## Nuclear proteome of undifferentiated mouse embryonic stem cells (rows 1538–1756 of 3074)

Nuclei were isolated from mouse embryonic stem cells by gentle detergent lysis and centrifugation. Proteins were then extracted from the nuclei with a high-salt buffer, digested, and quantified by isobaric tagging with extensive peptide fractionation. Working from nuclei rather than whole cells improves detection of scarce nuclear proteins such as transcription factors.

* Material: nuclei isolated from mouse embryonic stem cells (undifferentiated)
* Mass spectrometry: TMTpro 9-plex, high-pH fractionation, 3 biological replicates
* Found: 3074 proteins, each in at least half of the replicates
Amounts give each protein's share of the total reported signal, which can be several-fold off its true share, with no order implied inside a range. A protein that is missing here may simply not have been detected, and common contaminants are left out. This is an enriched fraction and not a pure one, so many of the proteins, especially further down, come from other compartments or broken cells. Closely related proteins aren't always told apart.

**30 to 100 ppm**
* 2310057M21Rik (RIKEN cDNA 2310057M21 gene)
* Actr10 (Actin-related protein 10) — usual location: cytoplasm and cytoskeleton
* Add3 (Gamma-adducin) — usual location: cytoplasm and cytoskeleton
* Ahsa1 (Activator of 90 kDa heat shock protein ATPase homolog 1) — usual location: cytoplasm and cytosol
* Ank3 (Ankyrin-3) — usual location: cytoplasm and cytoskeleton
* Ap2a2 (AP-2 complex subunit alpha-2) — usual location: cell membrane and membrane
* Apool (MICOS complex subunit Mic27) — usual location: mitochondrion
* Arhgdia (Rho GDP-dissociation inhibitor 1) — usual location: cytoplasm
* Arl14ep (ARL14 effector protein) — usual location: cytoplasm
* Arl6ip6 (ADP-ribosylation factor-like protein 6-interacting protein 6) — usual location: nucleus
* Armc10 (Armadillo repeat-containing protein 10) — usual location: endoplasmic reticulum and mitochondrion
* Arpc5 (Actin-related protein 2/3 complex subunit 5) — usual location: cytoplasm and cytoskeleton
* Arrb2 (Arrestin, beta 2)
* Asns (Asparagine synthetase [glutamine-hydrolyzing])
* Atp5c1 (ATP synthase subunit gamma)
* Atp5me (ATP synthase F(0) complex subunit e, mitochondrial) — usual location: mitochondrion
* Atp6v1a (V-type proton ATPase catalytic subunit A) — usual location: cytoplasm and cytosol
* Atxn7l2 (Ataxin 7-like 2)
* Babam1 (BRISC and BRCA1-A complex member 1) — usual location: cytoplasm and nucleus
* Bicra (BRD4-interacting chromatin-remodeling complex-associated protein) — usual location: nucleus
* Bmi1 (Polycomb complex protein BMI-1) — usual location: nucleus and cytoplasm
* Brca2 (Breast cancer type 2 susceptibility protein homolog) — usual location: nucleus and cytoplasm
* Brk1 (Protein BRICK1) — usual location: cytoplasm and cytoskeleton
* Btaf1 (B-TFIID TATA-box-binding protein-associated factor 1)
* Casp8ap2 (CASP8-associated protein 2) — usual location: cytoplasm and nucleus
* Casz1 (Zinc finger protein castor homolog 1)
* Ccdc9 (Coiled-coil domain-containing protein 9)
* Cdc16 (Cell division cycle protein 16 homolog)
* Cdk17 (Cyclin-dependent kinase 17)
* Cdk2ap1 (Cyclin-dependent kinase 2-associated protein 1)
* Cdk8 (Cyclin-dependent kinase 8) — usual location: nucleus
* Cenpe (Centromere-associated protein E) — usual location: cytoplasm and cytoskeleton
* Cetn3 (Centrin-3) — usual location: cytoplasm and cytoskeleton
* Chd9 (Chromodomain-helicase-DNA-binding protein 9) — usual location: cytoplasm and nucleus
* Chmp1a (Charged multivesicular body protein 1a) — usual location: cytoplasm and endosome membrane
* Cit (Citron Rho-interacting kinase) — usual location: cytoplasm
* Ckap2l (Cytoskeleton-associated protein 2-like) — usual location: cytoplasm and cytoskeleton
* Clasrp (CLK4-associating serine/arginine rich protein) — usual location: nucleus and nucleoplasm
* Clic4 (Chloride intracellular channel protein 4) — usual location: cytoplasm and cytoskeleton
* Cmas (CMP-N-acetylneuraminic acid synthase)
* Cnn1 (Calponin-1)
* Cs (Citrate synthase, mitochondrial) — usual location: mitochondrion
* Csnk2b (Casein kinase II subunit beta) — usual location: nucleus
* Ctnnb1 (Catenin beta-1) — usual location: cytoplasm and nucleus
* Cttn (Src substrate cortactin) — usual location: cytoplasm and cytoskeleton
* Cul5 (Cullin-5) — usual location: nucleus
* Dap3 (28S ribosomal protein S29, mitochondrial)
* Dcun1d5 (DCN1-like protein 5)
* Dgcr8 (Microprocessor complex subunit DGCR8) — usual location: nucleus and nucleolus
* Dnajc2 (DnaJ homolog subfamily C member 2)
* Dock6 (Dedicator of cytokinesis protein 6)
* Dpysl2 (Dihydropyrimidinase-related protein 2) — usual location: cytoplasm and cytosol
* Dr1 (Protein Dr1) — usual location: nucleus
* Dtl (Denticleless protein homolog) — usual location: nucleus and cytoplasm
* Dynlrb1 (Dynein light chain roadblock)
* E2f3 (Transcription factor E2F3) — usual location: nucleus
* E4f1 (Transcription factor E4F1) — usual location: nucleus and nucleoplasm
* Ehd4 (EH domain-containing protein 4) — usual location: early endosome membrane and recycling endosome membrane
* Eif2s3x (Eukaryotic translation initiation factor 2 subunit 3, X-linked)
* Eif3l (Eukaryotic translation initiation factor 3 subunit L) — usual location: cytoplasm
* Eif4e (Eukaryotic translation initiation factor 4E) — usual location: cytoplasm and p-body
* Eif4ebp1 (Eukaryotic translation initiation factor 4E-binding protein 1) — usual location: cytoplasm and nucleus
* Elf1 (ETS-related transcription factor Elf-1)
* Epb41l2 (Band 4.1-like protein 2) — usual location: cytoplasm and cytoskeleton
* Epc2 (Enhancer of polycomb homolog 2) — usual location: nucleus
* Eps8 (Epidermal growth factor receptor kinase substrate 8) — usual location: cytoplasm and cell cortex
* Ercc3 (General transcription and DNA repair factor IIH helicase/translocase subunit XPB) — usual location: nucleus
* Exosc6 (Exosome complex component MTR3) — usual location: cytoplasm and nucleus
* Faf1 (FAS-associated factor 1) — usual location: nucleus
* Fam172a (Cotranscriptional regulator FAM172A)
* Fau (40S ribosomal protein S30)
* Fiz1 (Flt3-interacting zinc finger protein 1) — usual location: cytoplasm and nucleus
* Foxj2 (Forkhead box protein J2) — usual location: nucleus
* Gja1 (Gap junction alpha-1 protein) — usual location: cell membrane and cell junction
* Gli2 (Zinc finger protein GLI2) — usual location: nucleus and cytoplasm
* Glud1 (Glutamate dehydrogenase 1, mitochondrial) — usual location: mitochondrion and endoplasmic reticulum
* Gmeb2 (Glucocorticoid modulatory element-binding protein 2) — usual location: nucleus and cytoplasm
* Golga4 (Golgin subfamily A member 4) — usual location: cytoplasm and Golgi
* Gon4l (GON-4-like protein) — usual location: nucleus
* Gpx4 (Phospholipid hydroperoxide glutathione peroxidase GPX4) — usual location: mitochondrion and cytoplasm
* Grwd1 (Glutamate-rich WD repeat-containing protein 1) — usual location: nucleus and nucleolus
* Gtf2e2 (General transcription factor IIE subunit 2) — usual location: nucleus
* Gtf2f2 (General transcription factor IIF subunit 2) — usual location: nucleus
* Gtf2h3 (General transcription factor IIH subunit 3) — usual location: nucleus
* Gtf3c6 (General transcription factor 3C polypeptide 6)
* H2ac20 (Histone H2A type 2-C) — usual location: nucleus and chromosome
* Hip1 (Huntingtin-interacting protein 1) — usual location: cytoplasm and nucleus
* Hltf (Helicase-like transcription factor) — usual location: cytoplasm and nucleus
* Ilkap (Integrin-linked kinase-associated serine/threonine phosphatase 2C) — usual location: cytoplasm
* Ints1 (Integrator complex subunit 1) — usual location: nucleus
* Ints8 (Integrator complex subunit 8) — usual location: nucleus and chromosome
* Irf3 (Interferon regulatory factor 3) — usual location: cytoplasm and nucleus
* Itsn2 (Intersectin-2) — usual location: cytoplasm
* Kat14 (Cysteine-rich protein 2-binding protein) — usual location: nucleus and cytoplasm
* Kdm5c (Lysine-specific demethylase 5C) — usual location: nucleus
* Lcor (Ligand-dependent corepressor)
* Lrif1 (Ligand-dependent nuclear receptor-interacting factor 1) — usual location: chromosome and nucleus
* Lrrc59 (Leucine-rich repeat-containing protein 59) — usual location: microsome membrane and endoplasmic reticulum
* Lrrfip2 (Leucine-rich repeat flightless-interacting protein 2)
* Lsm5 (U6 snRNA-associated Sm-like protein LSm5) — usual location: nucleus
* Mad2l1bp (MAD2L1-binding protein) — usual location: nucleus and nucleoplasm
* Mapk1 (Mitogen-activated protein kinase 1) — usual location: cytoplasm and cytoskeleton
* Marcks (Myristoylated alanine-rich C-kinase substrate) — usual location: cell membrane and cytoplasm
* Mat2a (S-adenosylmethionine synthase isoform type-2)
* Mbtd1 (MBT domain-containing protein 1) — usual location: nucleus and chromosome
* Mcm3ap (Germinal-center associated nuclear protein) — usual location: cytoplasm and nucleus
* Mcts2 (Malignant T-cell-amplified sequence 2) — usual location: cytoplasm
* Med1 (Mediator of RNA polymerase II transcription subunit 1) — usual location: nucleus
* Med28 (Mediator of RNA polymerase II transcription subunit 28) — usual location: nucleus and cytoplasm
* Mis18bp1 (Mis18-binding protein 1) — usual location: nucleus and chromosome
* Morc2a (ATPase MORC2A) — usual location: nucleus and cytoplasm
* Mrgbp (MRG/MORF4L-binding protein) — usual location: nucleus
* Mrpl1 (Large ribosomal subunit protein uL1m) — usual location: mitochondrion
* Mtdh (Protein LYRIC) — usual location: endoplasmic reticulum and nucleus
* Mtif3 (Translation initiation factor IF-3, mitochondrial)
* Mtss1 (Protein MTSS 1)
* Myh7 (Myosin-7) — usual location: cytoplasm and myofibril
* Naa35 (N-alpha-acetyltransferase 35, NatC auxiliary subunit) — usual location: cytoplasm
* Naa40 (N-alpha-acetyltransferase 40)
* Naa50 (N-alpha-acetyltransferase 50) — usual location: cytoplasm and nucleus
* Nav1 (Neuron navigator 1) — usual location: cytoplasm and cytoskeleton
* Necap1 (Adaptin ear-binding coat-associated protein 1) — usual location: cytoplasmic vesicle and clathrin-coated vesicle membrane
* Nelfb (Negative elongation factor B)
* Nepro (Nucleolus and neural progenitor protein) — usual location: nucleus and nucleolus
* Nit2 (Omega-amidase NIT2) — usual location: cytoplasm
* Nkap (NF-kappa-B-activating protein) — usual location: nucleus
* Nol9 (Polynucleotide 5'-hydroxyl-kinase NOL9) — usual location: nucleus and nucleolus
* Nr2c1 (Nuclear receptor subfamily 2 group C member 1) — usual location: nucleus and pml body
* Nsf (Vesicle-fusing ATPase) — usual location: cytoplasm
* Nsmce2 (E3 SUMO-protein ligase NSE2)
* Nudt16l1 (Tudor-interacting repair regulator protein)
* Nupl2 (Nucleoporin-like 2)
* P3h1 (Prolyl 3-hydroxylase 1) — usual location: endoplasmic reticulum and secreted
* Pawr (PRKC apoptosis WT1 regulator protein) — usual location: cytoplasm and nucleus
* Pbdc1 (Protein PBDC1)
* Pcnp (PEST proteolytic signal-containing nuclear protein)
* Pdk3 ([Pyruvate dehydrogenase (acetyl-transferring)] kinase isozyme 3, mitochondrial) — usual location: mitochondrion
* Pdlim1 (PDZ and LIM domain protein 1) — usual location: cytoplasm and cytoskeleton
* Pdzd11 (PDZ domain-containing protein 11) — usual location: cytoplasm and cell junction
* Pfdn2 (Prefoldin subunit 2) — usual location: nucleus and cytoplasm
* Phf6 (PHD finger protein 6) — usual location: nucleus and nucleolus
* Pias1 (E3 SUMO-protein ligase PIAS1) — usual location: nucleus and pml body
* Pls3 (Plastin-3)
* Pmf1 (Polyamine-modulated factor 1) — usual location: nucleus and chromosome
* Polb (DNA polymerase beta) — usual location: nucleus and cytoplasm
* Ppl (Periplakin)
* Ppp1r12c (Protein phosphatase 1 regulatory subunit 12C) — usual location: cytoplasm and cytoskeleton
* Ppp2r2d (Serine/threonine-protein phosphatase 2A 55 kDa regulatory subunit B delta isoform) — usual location: cytoplasm
* Ppp2r5c (Serine/threonine-protein phosphatase 2A 56 kDa regulatory subunit gamma isoform) — usual location: nucleus and chromosome
* Prkar2a (Protein kinase, cAMP dependent regulatory, type II alpha)
* Prmt1 (Protein arginine N-methyltransferase 1) — usual location: nucleus and nucleoplasm
* Psmb1 (Proteasome subunit beta type-1) — usual location: cytoplasm and nucleus
* Psmb7 (Proteasome subunit beta type-7) — usual location: cytoplasm and nucleus
* Pwwp2a (PWWP domain-containing protein 2A) — usual location: nucleus
* Pycr2 (Pyrroline-5-carboxylate reductase 2) — usual location: cytoplasm and mitochondrion
* Qser1 (Glutamine and serine-rich protein 1) — usual location: chromosome
* Racgap1 (Rac GTPase-activating protein 1) — usual location: nucleus and cytoplasm
* Rara (Retinoic acid receptor alpha) — usual location: nucleus and cytoplasm
* Rbm3 (RNA-binding protein 3)
* Rbm38 (RNA-binding protein 38) — usual location: cytoplasm and cytosol
* Rcor1 (REST corepressor 1)
* Rpl29 (Large ribosomal subunit protein eL29) — usual location: cytoplasm
* Rpl35 (Large ribosomal subunit protein uL29) — usual location: cytoplasm
* Rprd1a (Regulation of nuclear pre-mRNA domain-containing protein 1A) — usual location: nucleus
* Rrbp1 (Ribosome-binding protein 1)
* Rtf2 (Replication termination factor 2) — usual location: chromosome
* Scaf4 (SR-related and CTD-associated factor 4) — usual location: nucleus
* Sde2 (Splicing regulator SDE2) — usual location: nucleus and cytoplasm
* Sec13 (Protein SEC13 homolog) — usual location: cytoplasmic vesicle and copii-coated vesicle membrane
* Sec61b (Protein transport protein Sec61 subunit beta) — usual location: endoplasmic reticulum
* Septin3 (Neuronal-specific septin-3)
* Sf3b4 (Splicing factor 3B subunit 4) — usual location: nucleus
* Slc25a3 (Solute carrier family 25 member 3) — usual location: mitochondrion
* Slc3a2 (Amino acid transporter heavy chain SLC3A2) — usual location: apical cell membrane and cell membrane
* Smu1 (WD40 repeat-containing protein SMU1) — usual location: cytoplasm and nucleus
* Snrnp27 (U4/U6.U5 small nuclear ribonucleoprotein 27 kDa protein) — usual location: nucleus
* Snrpe (Small nuclear ribonucleoprotein E) — usual location: cytoplasm and cytosol
* Snrpg (Small nuclear ribonucleoprotein G) — usual location: cytoplasm and cytosol
* Sp3 (Transcription factor Sp3) — usual location: nucleus and pml body
* Spata5 (Vesicle-fusing ATPase)
* Specc1 (Cytospin-B)
* Srp19 (Signal recognition particle 19 kDa protein)
* Srpk1 (SRSF protein kinase 1) — usual location: cytoplasm and nucleus
* Srprb (Signal recognition particle receptor subunit beta) — usual location: endoplasmic reticulum
* Stmn1 (Stathmin) — usual location: cytoplasm and cytoskeleton
* Stxbp2 (Syntaxin-binding protein 2)
* Supt20 (SPT20 SAGA complex component)
* Supv3l1 (ATP-dependent RNA helicase SUPV3L1, mitochondrial) — usual location: nucleus and mitochondrion
* Suv39h1 (Histone-lysine N-methyltransferase SUV39H1) — usual location: nucleus and nucleoplasm
* Tada2a (Transcriptional adapter 2-alpha) — usual location: nucleus and chromosome
* Taf12 (Transcription initiation factor TFIID subunit 12)
* Taok1 (Serine/threonine-protein kinase TAO1) — usual location: cytoplasm
* Tbc1d10b (TBC1 domain family member 10B) — usual location: cytoplasm
* Tfdp1 (Transcription factor Dp-1) — usual location: nucleus and cytoplasm
* Tkt (Transketolase)
* Tle3 (Transducin-like enhancer protein 3) — usual location: nucleus
* Tmtc3 (Protein O-mannosyl-transferase TMTC3) — usual location: membrane and endoplasmic reticulum
* Tomm20 (Mitochondrial import receptor subunit TOM20 homolog) — usual location: mitochondrion
* Tpi1 (Triosephosphate isomerase) — usual location: cytoplasm
* Ttc14 (Tetratricopeptide repeat protein 14)
* Ttc33 (Tetratricopeptide repeat protein 33)
* Ttf1 (Transcription termination factor 1) — usual location: nucleus and nucleolus
* Ube2n (Ubiquitin-conjugating enzyme E2 N) — usual location: nucleus and cytoplasm
* Umps (Uridine 5'-monophosphate synthase)
* Vrk3 (Serine/threonine-protein kinase VRK3) — usual location: nucleus and cytoplasm
* Ythdf1 (YTH domain-containing family protein 1) — usual location: cytoplasm and p-body
* Zc3h15 (Zinc finger CCCH domain-containing protein 15) — usual location: cytoplasm and nucleus
* Zfhx3 (Zinc finger homeobox protein 3)
* Zfp384 (Zinc finger protein 384)
* Zfp397 (Zinc finger protein 397)
* Zfp809 (Zinc finger protein 809) — usual location: nucleus
* Zfp931 (Zinc finger protein 931)
* Zfp989 (Zinc finger protein 989)
* Zfp992 (Zinc finger protein 992)
* Zmat2 (Zinc finger matrin-type protein 2) — usual location: nucleus
* Zmat3 (Zinc finger matrin type 3)
* Znf516 (Zinc finger protein 516) — usual location: nucleus
* Zscan26 (Zinc finger and SCAN domain-containing protein 26) — usual location: nucleus
* Zwint (Outer kinetochore KNL1 complex subunit ZWINT) — usual location: nucleus and chromosome